CEP170, Centrosomal protein of 170 kDa in Homo sapiens [Q5SW79] (entries 1 to 272 of 1090)

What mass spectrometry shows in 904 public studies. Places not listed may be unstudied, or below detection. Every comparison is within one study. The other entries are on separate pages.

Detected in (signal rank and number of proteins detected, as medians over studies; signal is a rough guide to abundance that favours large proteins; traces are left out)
• differentiated SH-SY5Y cells | rank 43 of 1300 (1 study)
• IMR-32 cells | rank 84 of 3200 (1 study)
• iPSC-derived neural cells | rank 140 of 8300 (1 study)
• iPSC-derived neuronal cells | rank 180 of 7600 (1 study)
• SK-N-SH cells (Homo sapiens with Severe acute respiratory syndrome coronavirus 2) | rank 180 of 4600 (1 study)
• embryoid bodies | rank 260 of 7200 (1 study)
• THP-1 macrophages (Homo sapiens with Vaccinia virus) | rank 260 of 7200 (1 study)
• GSC456 glioblastoma stem cells | rank 280 of 7000 (1 study)
• NALM-6 cells | rank 320 of 8100 (1 study)
• ovarian clear cell carcinoma cells | rank 330 of 6100 (1 study)
• MRC-5 cells (Homo sapiens with Simian adenovirus Y25 with Severe acute respiratory syndrome coronavirus 2) | rank 330 of 5900 (1 study)
• pluripotent stem cell-derived neurons | rank 270 of 4100 (1 study)
• NCI-H929 cells | rank 410 of 8500 (1 study)
• iPSC-derived retinal pigment epithelium | rank 400 of 7600 (1 study)
• D283 Med cells | rank 470 of 9600 (1 study)
• LM2 cells | rank 420 of 7400 (1 study)
• Burkitt lymphoma tumor | rank 350 of 4900 (1 study)
• cultured breast cell line | rank 460 of 6900 (1 study)
• MAST109 cells | rank 560 of 8700 (1 study)
• midbrain organoids | rank 400 of 4400 (2 studies, 270 to 530)
• bone marrow mesenchymal stem cells | rank 390 of 4000 (3 studies, 140 to 1100)
• MD55A3 cells | rank 560 of 7700 (1 study)
• fibroblasts (Homo sapiens with Murine respirovirus) | rank 550 of 7300 (1 study)
• mesenchymal stem cells | rank 510 of 6300 (3 studies, 51 to 1100)
• KCNR cells | rank 610 of 8700 (1 study)
• cortical plate | rank 340 of 2600 (1 study)
• medulloblastoma tumor | rank 620 of 8300 (1 study)
• kidney tubular epithelial cells | rank 650 of 9200 (1 study)
• SNU-423 cells | rank 550 of 6600 (1 study)
• SNU-C5 cells (Homo sapiens with Escherichia coli) | rank 650 of 9100 (1 study)
• hTERT RPE-1 cells | rank 590 of 7100 (3 studies, 140 to 1400)
• Mast97 cells | rank 660 of 8700 (1 study)
• SNU-C5 cells | rank 630 of 8000 (1 study)
• KBM-7 cells | rank 620 of 7500 (1 study)
• AC16 cells (Homo sapiens with Severe acute respiratory syndrome coronavirus 2) | rank 480 of 4400 (1 study)
• MEL202 R625G-DEG cells | rank 640 of 7900 (1 study)
• 1BR3-hTERT cells | rank 630 of 7400 (1 study)
• NBL-S cells | rank 460 of 3900 (1 study)
• tumor pericytes | rank 570 of 5600 (1 study)
• induced neurons | rank 590 of 5900 (5 studies, 270 to 980)
• K029A cells | rank 630 of 6600 (1 study)
• A-498 cells | rank 670 of 7400 (1 study)
• endothelial cells | rank 520 of 4300 (1 study)
• SH-SY5Y cells | rank 670 of 7300 (14 studies, middle half 490 to 1200)
• Hep3B2.1-7 cells | rank 640 of 6600 (1 study)
• RC-K8 cells | rank 710 of 7800 (1 study)
• osteoblasts | rank 680 of 7100 (1 study)
• SK-N-BE(2) cells (Homo sapiens with Human alphaherpesvirus 3) | rank 600 of 5600 (1 study)
• MRC-5 cells | rank 570 of 4700 (2 studies, 430 to 720)
• HFFF-TERT fibroblasts (Homo sapiens with human cytomegalovirus) | rank 650 of 5800 (1 study)
• JJN-3 cells | rank 790 of 8400 (1 study)
• Patu-T cells | rank 460 of 2800 (1 study)
• SW1990 cells | rank 740 of 7000 (1 study)
• SK-HEP-1 cells | rank 540 of 3600 (1 study)
• medulloblastoma | rank 780 of 7700 (2 studies, 600 to 970)
• NLF cells | rank 540 of 3600 (1 study)
• foreskin fibroblasts | rank 630 of 4900 (2 studies, 370 to 900)
• cortical organoids | rank 640 of 4900 (4 studies, 100 to 1600)
• SK-N-SH cells (Homo sapiens with West Nile virus) | rank 520 of 3200 (1 study)
• 1321N1 cells | rank 950 of 11000 (1 study)
• iPSC-derived cortical neurons | rank 680 of 5500 (2 studies, 160 to 1200)
• hippocampal graft (Homo sapiens with Mus musculus) | rank 810 of 7600 (1 study)
• DKFZ-BT40 cells | rank 700 of 5600 (1 study)
• lentoid bodies | rank 870 of 8700 (1 study)
• HK-2 cells (Homo sapiens with Severe acute respiratory syndrome coronavirus 2) | rank 620 of 4300 (1 study)
• renal proximal tubular epithelial cells (Homo sapiens with BK polyomavirus) | rank 810 of 7500 (1 study)
• HFFF-TERT fibroblasts (Homo sapiens with Human betaherpesvirus 5) | rank 780 of 7000 (2 studies, 740 to 830)
• TIG-3 cells | rank 770 of 6700 (1 study)
• NB1 cells | rank 860 of 8300 (2 studies, 220 to 1500)
• cancer cell lines | rank 800 of 6900 (2 studies, 600 to 1000)
• meibomian gland carcinoma cells | rank 590 of 3800 (1 study)
• SK-N-SH cells (Homo sapiens with Japanese encephalitis virus) | rank 560 of 3200 (1 study)
• SK-MEL-28 cells | rank 1000 of 11000 (1 study)
• prefrontal cortex | rank 910 of 8500 (1 study)
• osteosarcoma cells | rank 830 of 7100 (1 study)
• renal proximal tubular epithelial cells | rank 860 of 7500 (1 study)
• HFFF2 cells (Homo sapiens with Human betaherpesvirus 5) | rank 820 of 6800 (1 study)
• mesangial cells | rank 820 of 6800 (1 study)
• HFFF2 cells | rank 820 of 6700 (1 study)
• MDA-MB-231-LM2 cells | rank 780 of 5600 (1 study)
• testis | rank 650 of 3900 (2 studies, 420 to 890)
• giant cell tumor of bone cells | rank 890 of 7000 (1 study)
• HLE-B3 cells | rank 720 of 4600 (1 study)
• dermal lymphatic endothelial cells | rank 730 of 4600 (1 study)
• SCC13 cells | rank 710 of 4400 (1 study)
• Kasumi-1 cells | rank 800 of 5000 (2 studies, 360 to 1200)
• WM239A cells | rank 960 of 7200 (1 study)
• neurons | rank 860 of 5800 (1 study)
• soleus muscle | rank 880 of 5800 (1 study)
• A1847 cells | rank 770 of 4400 (1 study)
• 293T cells | rank 870 of 5400 (2 studies, 220 to 1500)
• urothelial cells | rank 1000 of 7500 (1 study)
• TT cells | rank 1100 of 8100 (1 study)
• SK-N-SH cells | rank 700 of 3300 (1 study)
• iPSC-derived neurons | rank 1000 of 6800 (6 studies, 50 to 2200)
• striatum | rank 360 of 840 (1 study)
• myoblasts (Homo sapiens with Zika virus) | rank 710 of 3300 (1 study)
• RPE1 cells | rank 770 of 3800 (4 studies, 590 to 1200)
• subplate | rank 360 of 830 (1 study)
• CA1 region of hippocampus | rank 920 of 5300 (1 study)
• trophectoderm stem cells | rank 690 of 3000 (1 study)
• CHME3 cells | rank 780 of 3800 (1 study)
• cortical neurons | rank 590 of 2200 (1 study)
• coronary artery endothelial cells | rank 880 of 4700 (3 studies, 480 to 1600)
• neuroblastoma cells | rank 670 of 2700 (2 studies, 570 to 770)
• A549 cells (Homo sapiens with Simian adenovirus Y25 with Severe acute respiratory syndrome coronavirus 2) | rank 1000 of 6400 (1 study)
• urothelial cells (Homo sapiens with BK polyomavirus) | rank 1100 of 7500 (1 study)
• tumor | rank 1000 of 6200 (1 study)
• entorhinal cortex | rank 910 of 4800 (1 study)
• fibroblasts (Homo sapiens with human cytomegalovirus) | rank 1100 of 6600 (1 study)
• double-positive cells | rank 1000 of 5800 (1 study)
• luminal progenitor cells | rank 1000 of 5800 (1 study)
• myoblasts | rank 770 of 3400 (1 study)
• OCI-AML5 cells | rank 1000 of 5900 (1 study)
• OCI-Ly1 cells | rank 1200 of 7900 (1 study)
• ES-2 cells | rank 930 of 4800 (1 study)
• Huh7 cells (Homo sapiens with MERS coronavirus) | rank 1100 of 6900 (1 study)
• perirhinal cortex | rank 950 of 4900 (1 study)
• BT-549 cells | rank 1000 of 5900 (4 studies, 340 to 2200)
• valve interstitial cells | rank 1200 of 7600 (1 study)
• mature monocyte-derived dendritic cells (Homo sapiens with human herpesvirus 2) | rank 840 of 3800 (1 study)
• iPSC-derived astrocytes (Homo sapiens with JC polyomavirus) | rank 1200 of 7600 (1 study)
• HCCLM3 cells | rank 1100 of 5800 (1 study)
• aortic smooth muscle cells | rank 1000 of 5300 (1 study)
• retinal pigment epithelium | rank 1200 of 7100 (1 study)
• cerebellar cortex | rank 400 of 790 (1 study)
• THP-1 macrophages | rank 980 of 4800 (10 studies, middle half 670 to 1500)
• HFF-1 cells (Homo sapiens with Human betaherpesvirus 5) | rank 1000 of 5100 (1 study)
• SK-N-BE(2) cells | rank 1200 of 6600 (2 studies, 680 to 1600)
• OCI-AML3 cells | rank 1000 of 5100 (2 studies, 770 to 1300)
• white matter | rank 1200 of 6900 (1 study)
• cerebellar white matter | rank 430 of 890 (1 study)
• HFFF-TERT fibroblasts (Homo sapiens with Vaccinia virus) | rank 1200 of 6900 (2 studies, 480 to 2000)
• iPSC-derived myoblasts | rank 1100 of 5700 (1 study)
• EA.hy926 cells | rank 1300 of 7900 (2 studies, 880 to 1700)
• WM-266-4 cells | rank 740 of 2500 (1 study)
• HFFF-TERT fibroblasts | rank 1200 of 6900 (2 studies, 480 to 2000)
• fibroblasts (Homo sapiens with Human betaherpesvirus 5) | rank 1200 of 6900 (1 study)
• hepatic stellate cells | rank 1200 of 6400 (1 study)
• UT-7 cells | rank 1200 of 5900 (1 study)
• dorsal subventricular zone | rank 430 of 770 (1 study)
• HPAC cells | rank 1200 of 6100 (1 study)
• BT-20 cells | rank 1400 of 8100 (1 study)
• pleura | rank 1200 of 5500 (1 study)
• MM6 cells | rank 1200 of 5900 (1 study)
• neural stem cells | rank 1500 of 8400 (2 studies, 1100 to 1900)
• COR-L24 cells | rank 1500 of 8500 (1 study)
• premotor cortex | rank 1000 of 3700 (1 study)
• bladder cancer cell lines | rank 1200 of 4900 (1 study)
• cholangiocytes | rank 1400 of 7500 (1 study)
• pancreatic neuroendocrine neoplasm | rank 1400 of 7000 (1 study)
• CHP-212 cells | rank 730 of 1900 (1 study)
• blood platelets | rank 1000 of 3700 (2 studies, 880 to 1200)
• SET-2 cells | rank 1300 of 5900 (1 study)
• SKM-1 cells | rank 1300 of 6000 (1 study)
• C-28/I2 cells | rank 1000 of 3800 (1 study)
• bronchial epithelial cells (Homo sapiens with Severe acute respiratory syndrome coronavirus 2) | rank 1300 of 5400 (1 study)
• BJ-5ta cells | rank 1400 of 6400 (1 study)
• brain microvascular endothelial cells | rank 1200 of 4900 (5 studies, 850 to 1600)
• 293T cells (Homo sapiens with Severe acute respiratory syndrome coronavirus 2) | rank 1500 of 7600 (1 study)
• SIG-M5 cells | rank 1300 of 5800 (1 study)
• HPNE cells | rank 1200 of 4900 (1 study)
• liver sinusoidal endothelial cells | rank 1500 of 6800 (1 study)
• telencephalic organoids | rank 1400 of 5900 (1 study)
• 451Lu cells | rank 1100 of 4000 (1 study)
• Panc 10.05 cells | rank 1300 of 5500 (1 study)
• H1299 cells | rank 1500 of 7300 (3 studies, 1300 to 3100)
• U1 cells (Homo sapiens with Human immunodeficiency virus 1) | rank 1400 of 6400 (1 study)
• Hs 578T cells | rank 1300 of 5600 (2 studies, 1000 to 1700)
• RD cells (Homo sapiens with Enterovirus A71) | rank 910 of 2600 (1 study)
• internal thoracic artery endothelial cells | rank 980 of 3000 (1 study)
• Mono-Mac-6 cells | rank 1400 of 6000 (1 study)
• BT40 cells | rank 1200 of 4600 (1 study)
• iPSC-derived dopaminergic neurons | rank 1700 of 8800 (1 study)
• hippocampus | rank 1200 of 4200 (3 studies, 760 to 1500)
• cerebral organoids | rank 1500 of 6500 (6 studies, 900 to 1900)
• HT-1080 cells | rank 1200 of 4600 (4 studies, 1100 to 3200)
• brain organoids (Homo sapiens with Oropouche virus) | rank 1300 of 5200 (1 study)
• lateral ganglionic eminence | rank 510 of 770 (1 study)
• umbilical vein endothelial cells | rank 1400 of 5600 (4 studies, 710 to 1700)
• cancer-associated fibroblasts | rank 1500 of 6700 (2 studies, 430 to 2600)
• glioblastoma cells | rank 1500 of 6800 (4 studies, 1100 to 2700)
• A549-ACE2 cells (Homo sapiens with Severe acute respiratory syndrome coronavirus 2) | rank 1400 of 5700 (3 studies, 1000 to 2800)
• dermal microvascular endothelial cells | rank 1500 of 6700 (2 studies, 740 to 2300)
• AMO-1 cells | rank 1200 of 3900 (2 studies, 720 to 1600)
• Flp-In T-REx 293 cells | rank 1700 of 8300 (1 study)
• A549-ACE2 cells | rank 1400 of 5700 (3 studies, 1100 to 2900)
• AsPC-1 cells | rank 1200 of 4000 (3 studies, 930 to 1600)
• KG-1 cells | rank 1500 of 6000 (1 study)
• ERα-CALUX cells | rank 1300 of 4700 (1 study)
• MOLT-4 cells | rank 1400 of 5600 (2 studies, 1100 to 1700)
• melanoma | rank 1600 of 7400 (2 studies, 1200 to 2000)
• HFF-1 cells | rank 1400 of 5400 (3 studies, 1200 to 2000)
• monocyte-derived mature dendritic cells (Homo sapiens with Human alphaherpesvirus 2) | rank 1200 of 3900 (1 study)
• OVCAR-8 cells | rank 1200 of 4100 (2 studies, 1200 to 1300)
• MIA PaCa-2 cells | rank 1400 of 5600 (10 studies, middle half 1000 to 2000)
• PC-3 and PC-3M cells | rank 980 of 2600 (1 study)
• ME-1 cells | rank 1400 of 5800 (1 study)
• SK-MEL-147 cells | rank 1700 of 8000 (1 study)
• astrocytes (Homo sapiens with Severe acute respiratory syndrome coronavirus 2) | rank 1400 of 5600 (1 study)
• bronchial epithelial cells (Homo sapiens with Severe acute respiratory syndrome-related coronavirus) | rank 1400 of 5400 (1 study)
• KM12L4a cells | rank 1400 of 5600 (1 study)
• synovial fibroblasts | rank 1200 of 4100 (2 studies, 640 to 1800)
• HEK293T cells | rank 1400 of 5500 (41 studies, middle half 1000 to 2200)
• A375 cells | rank 1500 of 5900 (12 studies, middle half 1100 to 2000)
• Ishikawa cells | rank 1600 of 6800 (1 study)
• spinal cord | rank 560 of 820 (1 study)
• Expi293F cells | rank 1100 of 3400 (1 study)
• ARPE-19 cells | rank 1600 of 6600 (2 studies, 460 to 2700)
• NB4 cells | rank 1500 of 6000 (1 study)
• breast cell lines | rank 970 of 2300 (1 study)
• SGBS preadipocytes | rank 1000 of 2600 (1 study)
• bronchial epithelial cells | rank 1200 of 3600 (2 studies, 950 to 1500)
• MDA-MB-231 cells | rank 1400 of 4700 (34 studies, middle half 890 to 1900)
• RS4;11 cells | rank 1600 of 5800 (1 study)
• coronary artery smooth muscle cells | rank 1200 of 3600 (2 studies, 1100 to 1300)
• H1975 cells | rank 1100 of 3000 (1 study)
• DKFZ-BT66 cells | rank 1600 of 5700 (1 study)
• brain endothelial cells | rank 1900 of 8500 (1 study)
• CD34+ hematopoietic stem/progenitor cells | rank 1700 of 7000 (1 study)
• PC-3 cells | rank 1700 of 6400 (7 studies, 970 to 2200)
• motor cortex | rank 1200 of 3000 (1 study)
• skeletal muscle myotubes | rank 1200 of 3300 (1 study)
• Ewing sarcoma xenograft tumors (Homo sapiens with Mus musculus) | rank 1600 of 5600 (1 study)
• NT2 cells | rank 1700 of 6100 (2 studies, 1000 to 2300)
• DAOY cells | rank 1600 of 5900 (2 studies, 1500 to 1800)
• astrocytes | rank 1400 of 4000 (3 studies, 1200 to 1500)
• iPSC-derived endothelial cells | rank 1800 of 6700 (1 study)
• SU.86.86 cells | rank 1900 of 7900 (1 study)
• lung | rank 2000 of 8800 (3 studies, 220 to 3600)
• fibroblasts | rank 1800 of 6800 (5 studies, 560 to 2300)
• astrocytes (Homo sapiens with Human immunodeficiency virus 1 with Severe acute respiratory syndrome coronavirus 2) | rank 1600 of 5600 (1 study)
• neural progenitor cells | rank 1700 of 6500 (4 studies, 1300 to 2800)
• pericytes (Homo sapiens with Severe acute respiratory syndrome coronavirus 2) | rank 1700 of 6500 (1 study)
• pancreas | rank 1700 of 6400 (2 studies, 830 to 2600)
• SeAx cells | rank 1300 of 3500 (1 study)
• brain | rank 1500 of 4900 (4 studies, 1300 to 3000)
• pancreatic stellate cells | rank 700 of 1000 (1 study)
• THP-1 cells | rank 1500 of 4600 (16 studies, middle half 1100 to 2200)
• lung microvascular endothelial cells | rank 1500 of 4600 (1 study)
• lung endothelial cells | rank 2000 of 8500 (1 study)
• A2780 cells | rank 1700 of 6100 (4 studies, 1200 to 2400)
• PLB-985 cells | rank 1700 of 5900 (1 study)
• U937 cells | rank 1700 of 5800 (5 studies, 890 to 1900)
• blood serum | rank 810 of 1300 (1 study)
• circulating osteoprogenitor cells | rank 1200 of 2900 (1 study)
• kidney endothelial cells | rank 2100 of 8500 (1 study)
• A549-hACE2 cells (Homo sapiens with Severe acute respiratory syndrome coronavirus 2) | rank 1800 of 6700 (1 study)
• H226 cells | rank 1300 of 3100 (1 study)
• RD cells | rank 2000 of 7700 (2 studies)
• ML-2 cells | rank 1700 of 5800 (1 study)
• HUVEC | rank 1800 of 6500 (5 studies, 850 to 2400)
• kidney organoids | rank 1300 of 3500 (1 study)
• cerebral cortex | rank 1500 of 4600 (6 studies, 330 to 3400)
• U-87 MG cells | rank 2000 of 7400 (3 studies, 1200 to 2600)
• HaCaT cells (Homo sapiens with Human alphaherpesvirus 1) | rank 1700 of 5800 (1 study)
• BJ fibroblasts | rank 1100 of 2500 (1 study)
• SF188 cells | rank 1200 of 2800 (1 study)
• hESC-derived organoids | rank 1900 of 7200 (1 study)
• KG-1a cells | rank 1800 of 6000 (1 study)
• Merkel cell carcinoma xenograft tumor (Homo sapiens with Mus musculus) | rank 2400 of 11000 (1 study)
• naive pluripotent stem cells | rank 1500 of 4300 (1 study)
• SK-MEL-2 cells | rank 1900 of 6600 (1 study)
• A549 cells (Homo sapiens with Severe acute respiratory syndrome coronavirus 2) | rank 1800 of 6000 (2 studies, 1500 to 2100)
• pericytes (Homo sapiens with Human immunodeficiency virus 1 with Severe acute respiratory syndrome coronavirus 2) | rank 1900 of 6500 (1 study)
• A549-hACE2 cells | rank 1900 of 6700 (1 study)
• PANC-1 and stellate cell co-culture | rank 1100 of 2200 (1 study)
• HEK293T cells (Homo sapiens with Severe acute respiratory syndrome coronavirus 2) | rank 1700 of 5200 (1 study)
• macrophages | rank 1500 of 3900 (1 study)
• THP-1 cells (Homo sapiens with Mycobacterium marinum) | rank 1300 of 3100 (1 study)
• EOL-1 cells | rank 1800 of 5900 (1 study)
• 143B cells | rank 1600 of 4500 (1 study)